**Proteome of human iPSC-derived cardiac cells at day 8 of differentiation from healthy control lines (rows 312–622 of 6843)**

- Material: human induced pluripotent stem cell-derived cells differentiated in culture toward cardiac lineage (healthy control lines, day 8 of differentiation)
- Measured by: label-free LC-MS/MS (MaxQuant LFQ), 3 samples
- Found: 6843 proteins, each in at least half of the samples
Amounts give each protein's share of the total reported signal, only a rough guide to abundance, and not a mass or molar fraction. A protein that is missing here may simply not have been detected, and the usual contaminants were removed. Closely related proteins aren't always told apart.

H2BC17/H2BC3 (Histone H2B type 1-O): 0.058%; BANF1 (Barrier-to-autointegration factor): 0.058%; GLUD1 (Glutamate dehydrogenase 1, mitochondrial): 0.058%; THRAP3 (Thyroid hormone receptor-associated protein 3): 0.058%; SMARCA5 (SWI/SNF-related matrix-associated actin-dependent regulator of chromatin subfamily A member 5): 0.058%; DDX1 (ATP-dependent RNA helicase DDX1): 0.058%; ATP5PD (ATP synthase peripheral stalk subunit d, mitochondrial): 0.057%; EIF3A (Eukaryotic translation initiation factor 3 subunit A): 0.057%; JUP (Junction plakoglobin): 0.057%; GCN1 (Stalled ribosome sensor GCN1): 0.057%; PDK1 ([Pyruvate dehydrogenase (acetyl-transferring)] kinase isozyme 1, mitochondrial): 0.056%; HNRNPUL2 (Heterogeneous nuclear ribonucleoprotein U-like protein 2): 0.056%; HSD17B10 (3-hydroxyacyl-CoA dehydrogenase type-2): 0.056%; CAND1 (Cullin-associated NEDD8-dissociated protein 1): 0.055%.
NME2 (Nucleoside diphosphate kinase B): 0.055%; TNNI1 (Troponin I, slow skeletal muscle): 0.055%; NUP93 (Nuclear pore complex protein Nup93): 0.055%; RPS26/RPS26P11 (Small ribosomal subunit protein eS26): 0.055%; RPL23A (Large ribosomal subunit protein uL23): 0.055%; RSL1D1 (Ribosomal L1 domain-containing protein 1): 0.055%; CYB5R3 (NADH-cytochrome b5 reductase 3): 0.054%; GTF2I (General transcription factor II-I): 0.054%; CTNNB1 (Catenin beta-1): 0.054%; ALDH2 (Aldehyde dehydrogenase, mitochondrial): 0.054%; RPL19 (Large ribosomal subunit protein eL19): 0.054%; ACLY (ATP-citrate synthase): 0.053%; HNRNPDL (Heterogeneous nuclear ribonucleoprotein D-like): 0.053%; PSMD11 (26S proteasome non-ATPase regulatory subunit 11): 0.053%.
ATP5PB (ATP synthase peripheral stalk subunit b, mitochondrial): 0.053%; NAP1L1 (Nucleosome assembly protein 1-like 1): 0.053%; MCM6 (DNA replication licensing factor MCM6): 0.053%; HSPG2 (Basement membrane-specific heparan sulfate proteoglycan core protein): 0.053%; SRSF6 (Serine/arginine-rich splicing factor 6): 0.053%; PSMD13 (26S proteasome non-ATPase regulatory subunit 13): 0.053%; GDI2 (Rab GDP dissociation inhibitor beta): 0.053%; PPP1CA (Serine/threonine-protein phosphatase PP1-alpha catalytic subunit): 0.052%; YWHAQ (14-3-3 protein theta): 0.052%; NOP58 (Nucleolar protein 58): 0.052%; APEX1 (DNA repair nuclease/redox regulator APEX1): 0.052%; LMNB2 (Lamin-B2): 0.052%; MYH3 (Myosin-3): 0.051%; SRP14 (Signal recognition particle 14 kDa protein): 0.051%.
PGD (6-phosphogluconate dehydrogenase, decarboxylating): 0.051%; RBBP4 (Histone-binding protein RBBP4): 0.051%; MYL6 (Myosin light polypeptide 6): 0.051%; RPL31 (Large ribosomal subunit protein eL31): 0.05%; PSMD1 (26S proteasome non-ATPase regulatory subunit 1): 0.05%; LARS1 (Leucine--tRNA ligase, cytoplasmic): 0.05%; RUVBL1 (RuvB-like 1): 0.05%; TRAP1 (Heat shock protein 75 kDa, mitochondrial): 0.05%; RPS17 (Small ribosomal subunit protein eS17): 0.049%; RPS23 (Small ribosomal subunit protein uS12): 0.049%; HNRNPF (Heterogeneous nuclear ribonucleoprotein F): 0.049%; H3-7 (Histone H3-7): 0.049%; DLST (Dihydrolipoyllysine-residue succinyltransferase component of 2-oxoglutarate dehydrogenase complex, mitochondrial): 0.049%; STMN1 (Stathmin): 0.048%.
GNB1 (Guanine nucleotide-binding protein G(I)/G(S)/G(T) subunit beta-1): 0.048%; COX4I1 (Cytochrome c oxidase subunit 4 isoform 1, mitochondrial): 0.048%; RTCB (RNA-splicing ligase RtcB homolog): 0.048%; SLC25A13 (Electrogenic aspartate/glutamate antiporter SLC25A13, mitochondrial): 0.048%; EIF4A3 (Eukaryotic initiation factor 4A-III): 0.048%; TPM3 (Tropomyosin 3): 0.048%; ATP5F1C (ATP synthase F(1) complex subunit gamma, mitochondrial): 0.048%; COPA (Coatomer subunit alpha): 0.048%; COPB1 (Coatomer subunit beta): 0.048%; PDHA1 (Pyruvate dehydrogenase E1 component subunit alpha, somatic form, mitochondrial): 0.047%; RPL22 (Large ribosomal subunit protein eL22): 0.047%; L1TD1 (LINE-1 type transposase domain-containing protein 1): 0.047%; PRDX5 (Peroxiredoxin-5, mitochondrial): 0.047%; RBBP7 (Histone-binding protein RBBP7): 0.047%.
HADHB (Trifunctional enzyme subunit beta, mitochondrial): 0.047%; UCHL1 (Ubiquitin carboxyl-terminal hydrolase isozyme L1): 0.047%; HNRNPAB (Heterogeneous nuclear ribonucleoprotein A/B): 0.046%; SMARCC1 (SWI/SNF complex subunit SMARCC1): 0.046%; OGDH (2-oxoglutarate dehydrogenase complex component E1): 0.046%; FLNB (Filamin-B): 0.046%; PA2G4 (Proliferation-associated protein 2G4): 0.046%; UGP2 (UTP--glucose-1-phosphate uridylyltransferase): 0.046%; COL18A1 (Collagen alpha-1(XVIII) chain): 0.046%; PSMD3 (26S proteasome non-ATPase regulatory subunit 3): 0.045%; RAB11B (Ras-related protein Rab-11B): 0.045%; YARS1 (Tyrosine--tRNA ligase, cytoplasmic): 0.045%; PDCD11 (Protein RRP5 homolog): 0.045%; MYOF (Myoferlin): 0.045%.
ATP5PO (ATP synthase peripheral stalk subunit OSCP, mitochondrial): 0.045%; SMC3 (Structural maintenance of chromosomes protein 3): 0.045%; AARS1 (Alanine--tRNA ligase, cytoplasmic): 0.045%; CTNND1 (Catenin delta-1): 0.045%; ERP29 (Endoplasmic reticulum resident protein 29): 0.044%; SLC3A2 (Amino acid transporter heavy chain SLC3A2): 0.044%; SRSF2 (Serine/arginine-rich splicing factor 2): 0.044%; RANBP2 (E3 SUMO-protein ligase RanBP2): 0.044%; DLD (Dihydrolipoyl dehydrogenase, mitochondrial): 0.044%; RPS27 (Small ribosomal subunit protein eS27): 0.044%; GPI (Glucose-6-phosphate isomerase): 0.044%; EZR (Ezrin): 0.044%; PGRMC1 (Membrane-associated progesterone receptor component 1): 0.044%; PSMC5 (26S proteasome regulatory subunit 8): 0.043%.
GARS1 (Glycine--tRNA ligase): 0.043%; RPL23 (Large ribosomal subunit protein uL14): 0.043%; MCM2 (DNA replication licensing factor MCM2): 0.043%; PAICS (Bifunctional phosphoribosylaminoimidazole carboxylase/phosphoribosylaminoimidazole succinocarboxamide synthetase): 0.043%; ETFA (Electron transfer flavoprotein subunit alpha, mitochondrial): 0.043%; SEPTIN2 (Septin-2): 0.043%; PSMC2 (26S proteasome regulatory subunit 7): 0.043%; PRPF19 (Pre-mRNA-processing factor 19): 0.042%; HUWE1 (E3 ubiquitin-protein ligase HUWE1): 0.042%; ADH5 (Alcohol dehydrogenase class-3): 0.042%; GYS1 (Glycogen [starch] synthase, muscle): 0.042%; SERBP1 (SERPINE1 mRNA-binding protein 1): 0.042%; RRBP1 (Ribosome-binding protein 1): 0.042%; TARS1 (Threonine--tRNA ligase 1, cytoplasmic): 0.041%.
KIF5B (Kinesin-1 heavy chain): 0.041%; PSAT1 (Phosphoserine aminotransferase): 0.041%; RPL34 (Large ribosomal subunit protein eL34): 0.041%; IGF2BP2 (Insulin-like growth factor 2 mRNA-binding protein 2): 0.041%; HDLBP (Vigilin): 0.041%; HADH (Hydroxyacyl-coenzyme A dehydrogenase, mitochondrial): 0.041%; AK4 (Adenylate kinase 4, mitochondrial): 0.041%; SEPTIN7 (Septin-7): 0.041%; YWHAG (14-3-3 protein gamma): 0.041%; RPS12 (Small ribosomal subunit protein eS12): 0.04%; RBM14 (RNA-binding protein 14): 0.04%; PFKM (ATP-dependent 6-phosphofructokinase, muscle type): 0.04%; GFPT1 (Glutamine--fructose-6-phosphate aminotransferase [isomerizing] 1): 0.04%; UGDH (UDP-glucose 6-dehydrogenase): 0.04%.
SSRP1 (FACT complex subunit SSRP1): 0.04%; CCAR2 (Cell cycle and apoptosis regulator protein 2): 0.04%; AKAP12 (A-kinase anchor protein 12): 0.04%; ECH1 (Delta(3,5)-Delta(2,4)-dienoyl-CoA isomerase, mitochondrial): 0.04%; MYBBP1A (Myb-binding protein 1A): 0.04%; HSPA6/HSPA7 (Heat shock 70 kDa protein 6): 0.04%; PRDX4 (Peroxiredoxin-4): 0.04%; ITGB1 (Integrin beta-1): 0.039%; NPEPPS (Puromycin-sensitive aminopeptidase): 0.039%; ACTN2 (Alpha-actinin-2): 0.039%; SDHA (Succinate dehydrogenase [ubiquinone] flavoprotein subunit, mitochondrial): 0.039%; TJP1 (Tight junction protein 1): 0.039%; CCDC158 (Coiled-coil domain-containing protein 158): 0.039%; QARS1 (Glutamine--tRNA ligase): 0.039%.
ACTA2/ACTG2 (Actin, aortic smooth muscle): 0.039%; NIPSNAP1 (Protein NipSnap homolog 1): 0.039%; ACAA2 (3-ketoacyl-CoA thiolase, mitochondrial): 0.038%; RPS24 (Small ribosomal subunit protein eS24): 0.038%; PYGB (Glycogen phosphorylase, brain form): 0.038%; SEPTIN9 (Septin-9): 0.038%; ECHS1 (Enoyl-CoA hydratase, mitochondrial): 0.038%; CRABP1 (Cellular retinoic acid-binding protein 1): 0.038%; SLC2A1 (Solute carrier family 2, facilitated glucose transporter member 1): 0.038%; CLIC1 (Chloride intracellular channel protein 1): 0.038%; PSMC6 (26S proteasome regulatory subunit 10B): 0.037%; MYO1B (Unconventional myosin-Ib): 0.037%; ECI1 (Enoyl-CoA delta isomerase 1, mitochondrial): 0.037%; USP5 (Ubiquitin carboxyl-terminal hydrolase 5): 0.037%.
CAP1 (Adenylyl cyclase-associated protein 1): 0.037%; MSH2 (DNA mismatch repair protein Msh2): 0.037%; ANXA1 (Annexin A1): 0.037%; DDB1 (DNA damage-binding protein 1): 0.037%; ERH (Enhancer of rudimentary homolog): 0.037%; VDAC3 (Non-selective voltage-gated ion channel VDAC3): 0.037%; LAMC1 (Laminin subunit gamma-1): 0.036%; RTN4 (Reticulon-4): 0.036%; ETFB (Electron transfer flavoprotein subunit beta): 0.036%; PSMC1 (26S proteasome regulatory subunit 4): 0.036%; DBN1 (Drebrin): 0.036%; AP2B1 (AP-2 complex subunit beta): 0.036%; GART (Trifunctional purine biosynthetic protein adenosine-3): 0.036%; IQGAP1 (Ras GTPase-activating-like protein IQGAP1): 0.036%.
PSMC4 (26S proteasome regulatory subunit 6B): 0.036%; TNPO1 (Transportin-1): 0.035%; HEATR1 (HEAT repeat-containing protein 1): 0.035%; HP1BP3 (Heterochromatin protein 1-binding protein 3): 0.035%; ANP32A (Acidic leucine-rich nuclear phosphoprotein 32 family member A): 0.035%; GMPS (GMP synthase [glutamine-hydrolyzing]): 0.035%; MACF1 (Microtubule actin crosslinking factor 1): 0.035%; TMED10 (Transmembrane emp24 domain-containing protein 10): 0.035%; RARS1 (Arginine--tRNA ligase, cytoplasmic): 0.035%; STRAP (Serine-threonine kinase receptor-associated protein): 0.035%; RPL32 (Large ribosomal subunit protein eL32): 0.035%; KPNA2 (Importin subunit alpha-1): 0.035%; HMGN3 (High mobility group nucleosome-binding domain-containing protein 3): 0.035%; ESYT1 (Extended synaptotagmin-1): 0.035%.
EIF4G1 (Eukaryotic translation initiation factor 4 gamma 1): 0.034%; SLC25A24 (Mitochondrial adenyl nucleotide antiporter SLC25A24): 0.034%; PGM1 (Phosphoglucomutase-1): 0.034%; U2AF2 (Splicing factor U2AF 65 kDa subunit): 0.034%; TUBB6 (Tubulin beta-6 chain): 0.034%; ERLIN2 (Erlin-2): 0.034%; NAP1L4 (Nucleosome assembly protein 1-like 4): 0.034%; COX5A (Cytochrome c oxidase subunit 5A, mitochondrial): 0.034%; UGGT1 (UDP-glucose:glycoprotein glucosyltransferase 1): 0.034%; SMC1A (Structural maintenance of chromosomes protein 1A): 0.034%; ARF1/ARF3 (ADP-ribosylation factor 1): 0.034%; RANBP1 (Ran-specific GTPase-activating protein): 0.034%; VAPA (Vesicle-associated membrane protein-associated protein A): 0.034%; TNNC1 (Troponin C, slow skeletal and cardiac muscles): 0.033%.
NUP205 (Nuclear pore complex protein Nup205): 0.033%; PDLIM5 (PDZ and LIM domain protein 5): 0.033%; BCLAF1 (Bcl-2-associated transcription factor 1): 0.033%; FXR1 (RNA-binding protein FXR1): 0.033%; DDX18 (ATP-dependent RNA helicase DDX18): 0.033%; RPLP1 (Large ribosomal subunit protein P1): 0.033%; VARS1 (Valine--tRNA ligase): 0.033%; EIF3C/EIF3CL (Eukaryotic translation initiation factor 3 subunit C): 0.033%; RCC2 (Protein RCC2): 0.033%; FKBP10 (Peptidyl-prolyl cis-trans isomerase FKBP10): 0.033%; CNN3 (Calponin-3): 0.033%; AIFM1 (Apoptosis-inducing factor 1, mitochondrial): 0.033%; PEBP1 (Phosphatidylethanolamine-binding protein 1): 0.033%; MYBPC3 (Myosin-binding protein C, cardiac-type): 0.032%.
CLIC4 (Chloride intracellular channel protein 4): 0.032%; TRA2B (Transformer-2 protein homolog beta): 0.032%; PSMD7 (26S proteasome non-ATPase regulatory subunit 7): 0.032%; LRRC59 (Leucine-rich repeat-containing protein 59): 0.032%; TMSB4X (Thymosin beta-4): 0.032%; EIF4G2 (Eukaryotic translation initiation factor 4 gamma 2): 0.032%; SVIL (Supervillin): 0.032%; SF3B2 (Splicing factor 3B subunit 2): 0.032%; PSMD6 (26S proteasome non-ATPase regulatory subunit 6): 0.032%; KARS1 (Lysine--tRNA ligase): 0.032%; CBX5 (Chromobox protein homolog 5): 0.032%; RBM4 (RNA-binding protein 4): 0.032%; ADAR (Double-stranded RNA-specific adenosine deaminase): 0.032%; RCN2 (Reticulocalbin-2): 0.032%.
MT-CO2 (Cytochrome c oxidase subunit 2): 0.032%; SSBP1 (Single-stranded DNA-binding protein, mitochondrial): 0.032%; SNRPD3 (Small nuclear ribonucleoprotein Sm D3): 0.032%; TMPO (Lamina-associated polypeptide 2, isoform alpha): 0.032%; TPM4 (Tropomyosin alpha-4 chain): 0.031%; SRRM2 (Serine/arginine repetitive matrix protein 2): 0.031%; PSMC3 (26S proteasome regulatory subunit 6A): 0.031%; EIF3L (Eukaryotic translation initiation factor 3 subunit L): 0.031%; LMAN2 (Vesicular integral-membrane protein VIP36): 0.031%; FUBP1 (Far upstream element-binding protein 1): 0.031%; FKBP4 (Peptidyl-prolyl cis-trans isomerase FKBP4): 0.031%; COL2A1 (Collagen alpha-1(II) chain): 0.031%; MAP1B (Microtubule-associated protein 1B): 0.031%; SLC16A1 (Monocarboxylate transporter 1): 0.03%.
EPB41L2 (Band 4.1-like protein 2): 0.03%; UTRN (Utrophin): 0.03%; HDAC2 (Histone deacetylase 2): 0.03%; LONP1 (Lon protease homolog, mitochondrial): 0.03%; MYL9 (Myosin regulatory light polypeptide 9): 0.03%; DEK (Protein DEK): 0.03%; PABPC4 (Polyadenylate-binding protein 4): 0.03%; MDN1 (Midasin): 0.03%; THBS1 (Thrombospondin-1): 0.03%; TOP2A (DNA topoisomerase 2-alpha): 0.03%; EEF1B2 (Elongation factor 1-beta): 0.03%; PSMA1 (Proteasome subunit alpha type-1): 0.03%; STOML2 (Stomatin-like protein 2, mitochondrial): 0.03%; PRMT1 (Protein arginine N-methyltransferase 1): 0.03%.
HSPH1 (Heat shock protein 105 kDa): 0.03%; EIF3B (Eukaryotic translation initiation factor 3 subunit B): 0.03%; YWHAB (14-3-3 protein beta/alpha): 0.03%; GNAI2 (Guanine nucleotide-binding protein G(i) subunit alpha-2): 0.03%; MARS1 (Methionine--tRNA ligase, cytoplasmic): 0.03%; SSR4 (Translocon-associated protein subunit delta): 0.03%; ST13/ST13P5/ST13P4 (Hsc70-interacting protein): 0.03%; SNU13 (NHP2-like protein 1): 0.03%; ATAD3A (ATPase family AAA domain-containing protein 3A): 0.029%; NDUFS1 (NADH-ubiquinone oxidoreductase 75 kDa subunit, mitochondrial): 0.029%; MDH1 (Malate dehydrogenase, cytoplasmic): 0.029%; RAB7A (Ras-related protein Rab-7a): 0.029%; MAP4 (Microtubule-associated protein): 0.029%; MARCKS (Myristoylated alanine-rich C-kinase substrate): 0.029%.
ARHGAP1 (Rho GTPase-activating protein 1): 0.029%; RBM39 (RNA-binding protein 39): 0.029%; CDC42 (Cell division control protein 42 homolog): 0.029%; MIF (Macrophage migration inhibitory factor): 0.029%; P4HA1 (Prolyl 4-hydroxylase subunit alpha-1): 0.029%; DDX46 (Probable ATP-dependent RNA helicase DDX46): 0.029%; DYNLL1 (Dynein light chain 1, cytoplasmic): 0.028%; CYB5B (Cytochrome b5 type B): 0.028%; CNDP2 (Cytosolic non-specific dipeptidase): 0.028%; FEN1 (Flap endonuclease 1): 0.028%; LMAN1 (Protein ERGIC-53): 0.028%; CTSC (Dipeptidyl peptidase 1): 0.028%; SF3A1 (Splicing factor 3A subunit 1): 0.028%; PPP1R12A (Protein phosphatase 1 regulatory subunit 12A): 0.028%.
SFXN1 (Sideroflexin-1): 0.028%; NUP155 (Nuclear pore complex protein Nup155): 0.028%; LUC7L2 (Putative RNA-binding protein Luc7-like 2): 0.028%; UQCRFS1/UQCRFS1P1 (Cytochrome b-c1 complex subunit Rieske, mitochondrial): 0.028%; RPA1 (Replication protein A 70 kDa DNA-binding subunit): 0.028%; PSAP (Prosaposin): 0.028%; UBTF (Nucleolar transcription factor 1): 0.028%; CTSD (Cathepsin D): 0.027%; PTGES3 (Prostaglandin E synthase 3): 0.027%; TXNDC5 (Thioredoxin domain-containing protein 5): 0.027%; SNRPD2 (Small nuclear ribonucleoprotein Sm D2): 0.027%; CDH2 (Cadherin-2): 0.027%; EIF3F (Eukaryotic translation initiation factor 3 subunit F): 0.027%; ACSL3 (Fatty acid CoA ligase Acsl3): 0.027%.
HDGF (Hepatoma-derived growth factor): 0.027%; TPT1 (Translationally-controlled tumor protein): 0.027%; ITGAV (Integrin alpha-V): 0.027%; RTRAF (RNA transcription, translation and transport factor protein): 0.027%; CAPZB (F-actin-capping protein subunit beta): 0.027%; NEBL (Nebulette): 0.027%; HSP90AB2P (Putative heat shock protein HSP 90-beta 2): 0.027%; NNT (NAD(P) transhydrogenase, mitochondrial): 0.027%; SUCLA2 (Succinate--CoA ligase [ADP-forming] subunit beta, mitochondrial): 0.027%; SRP9 (Signal recognition particle 9 kDa protein): 0.027%; UBR4 (E3 ubiquitin-protein ligase UBR4): 0.027%; ACADVL (Very long-chain specific acyl-CoA dehydrogenase, mitochondrial): 0.027%; NOMO2/NOMO3 (BOS complex subunit NOMO2): 0.027%; YBX1 (Y-box-binding protein 1): 0.027%.
COPB2 (Coatomer subunit beta'): 0.027%; PNN (Pinin): 0.027%; DKC1 (H/ACA ribonucleoprotein complex subunit DKC1): 0.026%.